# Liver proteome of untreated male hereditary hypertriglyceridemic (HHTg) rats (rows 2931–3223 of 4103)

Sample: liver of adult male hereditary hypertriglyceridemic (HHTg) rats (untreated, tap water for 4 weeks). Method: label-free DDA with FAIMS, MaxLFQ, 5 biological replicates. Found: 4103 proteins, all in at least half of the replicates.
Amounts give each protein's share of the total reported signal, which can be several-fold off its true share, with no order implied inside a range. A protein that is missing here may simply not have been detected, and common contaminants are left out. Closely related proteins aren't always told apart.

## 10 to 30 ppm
Gene	Protein name
A0A0G2JTK4	
A0A0G2K8D6	
AABR07065782.1	Ig-like domain-containing protein
Abhd12	Lysophosphatidylserine lipase ABHD12
Abhd16a	Phosphatidylserine lipase ABHD16A
Abhd5	1-acylglycerol-3-phosphate O-acyltransferase ABHD5
Abi1	Abl interactor 1
Accs	1-aminocyclopropane-1-carboxylate synthase-like
Acp5	Tartrate-resistant acid phosphatase type 5
Acyp1	Acylphosphatase
Add1	Alpha-adducin
Akap1	A-kinase anchor protein 1, mitochondrial
Ang2	Angiogenin ribonuclease 2
Angptl3	Angiopoietin-related protein 3
Arfgef1	Brefeldin A-inhibited guanine nucleotide-exchange protein 1
Arhgap17	Rho GTPase-activating protein 17
Arih1	E3 ubiquitin-protein ligase ARIH1
Arsa	Arylsulfatase A
Arvcf	Splicing regulator ARVCF
Asap1	Arf-GAP with SH3 domain, ANK repeat and PH domain-containing protein 1
Atp2b1	Plasma membrane calcium-transporting ATPase 1
Atxn2	Ataxin 2
Bag1	BAG family molecular chaperone regulator 1
Bax	Apoptosis regulator BAX
Bles03	UPF0696 protein C11orf68 homolog
Brk1	Protein BRICK1
C1h11orf58	Small acidic protein
C1qb	Complement C1q subcomponent subunit B
C2	Complement C2
C4a	
C8a	Complement C8 alpha chain
C8g	Complement C8 gamma chain
Camk1	Calcium/calmodulin-dependent protein kinase type 1
Cd209b	
Cdc73	Parafibromin
Celf1	CUGBP Elav-like family member 1
Cfhr1	Complement component factor h-like 1
Chkb	Choline/ethanolamine kinase
Chp1	Calcineurin B homologous protein 1
Chtop	Chromatin target of PRMT1 protein
Ciao1	Probable cytosolic iron-sulfur protein assembly protein CIAO1
Clpb	Mitochondrial disaggregase
Clptm1l	Lipid scramblase CLPTM1L
Cmpk2	UMP-CMP kinase 2, mitochondrial
Cnn2	Calponin
Cog6	Conserved oligomeric Golgi complex subunit 6
Col4a1	Collagen type IV alpha 1 chain
Commd1	COMM domain-containing protein 1
Commd7	COMM domain containing 7
Coq7	NADPH-dependent 3-demethoxyubiquinone 3-hydroxylase, mitochondrial
Coq8b	Atypical kinase COQ8B, mitochondrial
Coro7	Coronin-7
Cpb2	Carboxypeptidase B2
Cpne1	Copine-1
Crppa	D-ribitol-5-phosphate cytidylyltransferase
Csnk1d	Casein kinase I isoform delta
Cstf1	Cleavage stimulation factor subunit 1
Ctnnbl1	Beta-catenin-like protein 1
Ctps2	CTP synthase 2
Cul4b	Cullin-4B
Cul5	Cullin-5
Cyp20a1	Cytochrome P450 20A1
CYP2J4	Cytochrome P450 2J4
Cyp3a9	Cytochrome P450 3A9
Dag1	Dystroglycan 1
Dap3	Small ribosomal subunit protein mS29
Ddx39a	ATP-dependent RNA helicase DDX39A
Dgkq	Diacylglycerol kinase theta
Dhrs11	Dehydrogenase/reductase SDR family member 11
Dis3l2	DIS3-like exonuclease 2
Dtd1	D-tyrosyl-tRNA(Tyr) deacylase
Efl1	Elongation factor-like GTPase 1
Eif2b2	Translation initiation factor eIF2B subunit beta
Erg28	Ergosterol biosynthesis 28 homolog
Ergic2	Endoplasmic reticulum-Golgi intermediate compartment protein
Ergic3	Endoplasmic reticulum-Golgi intermediate compartment protein
Eri3	ERI1 exoribonuclease family member 3
Exosc7	Ribosomal RNA-processing protein 42
F11	Coagulation factor XI
Fam107b	Protein FAM107B
Fam234a	Protein FAM234A
Fam96a	
Farp1	FERM, ARHGEF and pleckstrin domain-containing protein 1
Fbxo3	F-box only protein 3
Fcsk	Fucose kinase
Fkbp5	
Fubp3	Far upstream element binding protein 3
Fxyd1	Phospholemman
Gaa	Lysosomal alpha-glucosidase
Ggt5	Glutathione hydrolase 5 proenzyme
Golim4	Golgi integral membrane protein 4
Gosr1	Golgi SNAP receptor complex member 1
Gpc4	Glypican 4
Gpld1	Phosphatidylinositol-glycan-specific phospholipase D
Grsf1	G-rich sequence factor 1
Gtf3c1	General transcription factor 3C polypeptide 1
Hccs	Holocytochrome c-type synthase
Hdgfl2	Hepatoma-derived growth factor-related protein 2
Hdhd5	Haloacid dehalogenase like hydrolase domain containing 5
Heatr5a	HEAT repeat containing 5A
Heatr5b	HEAT repeat-containing protein 5B
Hgs	Hepatocyte growth factor-regulated tyrosine kinase substrate
Hnrnpdl	Heterogeneous nuclear ribonucleoprotein D-like
Hpgds	Hematopoietic prostaglandin D synthase
Hspb8	Heat shock protein beta-8
Htatip2	Protein HTATIP2
Ifi47	
Ighv7-1	
Ilf2	Interleukin enhancer-binding factor 2
Impa2	Inositol monophosphatase 2
Impact	Protein IMPACT
Impdh2	Inosine-5'-monophosphate dehydrogenase 2
Inpp1	
Isyna1	Inositol-3-phosphate synthase 1
Itm2b	Integral membrane protein 2B
Kalrn	Kalirin
Kpna5	Importin subunit alpha-6
Krt19	Keratin, type I cytoskeletal 19
Lamb2	Laminin subunit beta-2
Lgals2	Galectin-2
Lgalsl	Galectin
Lims2	LIM and senescent cell antigen-like-containing domain protein
Lmnb2	Lamin B2
LOC100911860	Ubiquitin carboxyl-terminal hydrolase
LOC691828	
Lsr	Lipolysis-stimulated lipoprotein receptor
Luc7l3	Luc7-like protein
M0R6W5	
M0RCH8	
Magoh	Protein mago nashi homolog
Map2k3	mitogen-activated protein kinase kinase
Mapk3	Mitogen-activated protein kinase 3
Mblac2	Acyl-coenzyme A thioesterase MBLAC2
Met	Hepatocyte growth factor receptor
Mgat1	Alpha-1,3-mannosyl-glycoprotein 2-beta-N-acetylglucosaminyltransferase
Mov10	RNA helicase
Mrpl11	Large ribosomal subunit protein uL11m
Mrpl13	Mitochondrial ribosomal protein L13
Mrpl15	Mitochondrial ribosomal protein L15
Mrpl33	Large ribosomal subunit protein bL33m
Mrpl41	Large ribosomal subunit protein mL41
Mrpl45	Large ribosomal subunit protein mL45
Mrpl54	Large ribosomal subunit protein mL54
Mrpl9	Large ribosomal subunit protein bL9m
Mrps17	
Mrps23	Small ribosomal subunit protein mS23
Mrps30	Mitochondrial ribosomal protein S30
Mrps35	Mitochondrial ribosomal protein S35
Msrb2	Methionine-R-sulfoxide reductase B2, mitochondrial
Mt-cyb	Cytochrome b
Mtmr1	phosphatidylinositol-3,5-bisphosphate 3-phosphatase
Myo1e	Unconventional myosin-Ie
Naglu	Alpha-N-acetylglucosaminidase
Necap1	Adaptin ear-binding coat-associated protein 1
Nectin2	Nectin cell adhesion molecule 2
Nemf	Ribosome quality control complex subunit NEMF
Nenf	Neudesin
Nfia	Nuclear factor 1 A-type
Nhp2	
Nt5c3a	5-nucleotidase
Ntpcr	Nucleoside-triphosphatase, cancer-related
Nudt1	Oxidized purine nucleoside triphosphate hydrolase
Nudt4	Diphosphoinositol polyphosphate phosphohydrolase 2
Nup133	Nuclear pore complex protein Nup133
Nup93	Nuclear pore complex protein Nup93
Ogt	UDP-N-acetylglucosamine--peptide N-acetylglucosaminyltransferase 110 kDa subunit
Optn	Optineurin
Osbpl9	Oxysterol-binding protein
Paip1	Polyadenylate-binding protein-interacting protein 1
Parp10	Poly [ADP-ribose] polymerase
Pcdh1	Protocadherin 1
Pdcd10	Programmed cell death protein 10
Pex10	Peroxisome biogenesis factor 10
Pgm5	Phosphoglucomutase-like protein 5
Phf5a	PHD finger-like domain-containing protein 5A
Pik3ap1	Phosphoinositide-3-kinase adaptor protein 1
Pik3cb	Phosphatidylinositol 4,5-bisphosphate 3-kinase catalytic subunit beta isoform
Pkp3	Plakophilin-3
Plbd2	Putative phospholipase B-like 2
Plcg1	1-phosphatidylinositol 4,5-bisphosphate phosphodiesterase gamma-1
Pofut1	GDP-fucose protein O-fucosyltransferase 1
Polr2e	DNA-directed RNA polymerases I, II, and III subunit RPABC1
Ppfibp1	PPFIA binding protein 1
Ppfibp2	PPFIA binding protein 2
Ppie	Peptidyl-prolyl cis-trans isomerase E
Ppip5k2	Inositol hexakisphosphate and diphosphoinositol-pentakisphosphate kinase
Ppme1	Protein phosphatase methylesterase 1
Ppp6r2	Protein phosphatase 6, regulatory subunit 2
Prkra	Interferon-inducible double-stranded RNA-dependent protein kinase activator A
Prpf6	Pre-mRNA-processing factor 6
Psip1	PC4 and SFRS1-interacting protein
Psme4	Proteasome activator complex subunit 4
Pspc1	Paraspeckle component 1
Ptgfrn	Prostaglandin F2 receptor negative regulator
Ptprf	Receptor-type tyrosine-protein phosphatase F
Ptprj	protein-tyrosine-phosphatase
Pum2	Pumilio RNA-binding family member 2
Qki	KH domain-containing RNA-binding protein QKI
Rab33b	small monomeric GTPase
Rab38	Ras-related protein Rab
Rab3gap2	Rab3 GTPase-activating protein non-catalytic subunit
Rabl3	
Rad50	DNA repair protein RAD50
Rap1gds1	Rap1 GTPase-GDP dissociation stimulator 1
Rap2c	Ras-related protein Rap-2
Rasa1	Ras GTPase-activating protein 1
Rbm47	RNA-binding protein 47
Reep3	Receptor expression-enhancing protein
Rela	Transcription factor p65
Rhog	Rho-related GTP-binding protein RhoG
Ro60	RNA-binding protein RO60
Rpa2	Replication protein A 32 kDa subunit
Rpia	Ribose-5-phosphate isomerase
Rps6kb1	Ribosomal protein S6 kinase beta-1
Rras2	RAS related 2
Rtca	RNA 3'-terminal phosphate cyclase
Rufy3	Protein RUFY3
S100a10	Protein S100-A10
Samd9l	Sterile alpha motif domain containing 9 like
Sbf1	SET binding factor 1
Scamp1	Secretory carrier-associated membrane protein 1
Sdf4	45 kDa calcium-binding protein
Serpinb8	
Sf3b5	Splicing factor 3B subunit 5
Sh3bgrl3	SH3 domain-binding glutamic acid-rich-like protein 3
Shfl	Shiftless antiviral inhibitor of ribosomal frameshifting protein homolog
Slc25a46	Mitochondrial outer membrane protein SLC25A46
Slc27a1	Long-chain fatty acid transport protein 1
Slc30a9	
Slc31a1	High affinity copper uptake protein 1
Smarcb1	SWI/SNF-related matrix-associated actin-dependent regulator of chromatin subfamily B member 1
Smpd2	Sphingomyelin phosphodiesterase 2
Snapin	SNARE-associated protein Snapin
Sntb1	Beta-1-syntrophin
Snx12	Sorting nexin 12
Son	Protein SON
Sphk2	
Sqle	Squalene monooxygenase
Sqstm1	Sequestosome-1
Srgap2	SLIT-ROBO Rho GTPase-activating protein 2
Srp19	Signal recognition particle 19 kDa protein
Srrm1	Serine and arginine repetitive matrix 1
Srrm2	Serine/arginine repetitive matrix 2
Ssbl1	Small RNA binding exonuclease protection factor La like 1
Stard4	StAR-related lipid transfer protein 4
Stim1	Stromal interaction molecule 1
Stk24	Serine/threonine-protein kinase 24
Stk3	Serine/threonine-protein kinase 3
Stk38	non-specific serine/threonine protein kinase
Stx18	Syntaxin-18
Tamm41	Phosphatidate cytidylyltransferase, mitochondrial
Tbc1d24	TBC1 domain family member 24
Tbcd	Tubulin-specific chaperone D
Tbcel	Tubulin-specific chaperone cofactor E-like protein
Tcerg1	Transcription elongation regulator 1
Tex10	Testis expressed 10
Tha1	Threonine aldolase 1
Thbs1	Thrombospondin-1
Tinagl1	Tubulointerstitial nephritis antigen-like
Tmem176b	Transmembrane protein 176B
Tmem53	Transmembrane protein 53
Tmem82	Transmembrane protein 82
Tmem97	Sigma intracellular receptor 2
Tmub2	Transmembrane and ubiquitin-like domain-containing protein 2
Tmx2	Thioredoxin-related transmembrane protein 2
Tnks1bp1	Tankyrase 1 binding protein 1
Tom1l1	TOM1-like protein 1
Tor1a	Torsin-1A
Trappc11	Trafficking protein particle complex subunit 11
Trappc8	Trafficking protein particle complex subunit 8
Trim26	Tripartite motif-containing protein 26
Tsg101	Tumor susceptibility gene 101 protein
Tsr2	
Ttc19	Tetratricopeptide repeat protein 19, mitochondrial
Tubg1	Tubulin gamma-1 chain
Uba7	Ubiquitin-like modifier activating enzyme 7
Ube2g2	Ubiquitin-conjugating enzyme E2G 2
Ube2h	Ubiquitin-conjugating enzyme E2 H
Ube2l6	Ubiquitin/ISG15-conjugating enzyme E2 L6
Ube2r2	E2 ubiquitin-conjugating enzyme
Ube2z	Ubiquitin-conjugating enzyme E2 Z
Ube3a	Ubiquitin-protein ligase E3A
Uqcc1	Ubiquinol-cytochrome c reductase complex assembly factor 1
Uqcc2	Ubiquinol-cytochrome-c reductase complex assembly factor 2
Usp33	Ubiquitin carboxyl-terminal hydrolase
Usp4	Ubiquitin carboxyl-terminal hydrolase 4
Vamp3/Vamp2	Vesicle-associated membrane protein 3
Vps13a	Vacuolar protein sorting 13 homolog A
Vta1	Vesicle trafficking 1
Xrn2	5'-3' exoribonuclease
Yme1l1	ATP-dependent zinc metalloprotease YME1L1
Znrd2	Zinc ribbon domain containing 2
Znrf2	E3 ubiquitin-protein ligase ZNRF2